**MTARC2, Mitochondrial amidoxime reducing component 2 in Macaca fascicularis**

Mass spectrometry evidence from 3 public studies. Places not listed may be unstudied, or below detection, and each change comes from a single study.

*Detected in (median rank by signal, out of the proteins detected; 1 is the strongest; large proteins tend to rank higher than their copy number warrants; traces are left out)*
* liver; #340 of 4300 (1 study)
* spinal cord; #820 of 5200 (1 study)
* cerebral cortex; #1200 of 5300 (1 study)

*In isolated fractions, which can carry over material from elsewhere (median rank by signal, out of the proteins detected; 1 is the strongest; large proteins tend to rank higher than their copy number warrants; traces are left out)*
* cerebral cortex, synaptosomes; #1600 of 7900 (1 study)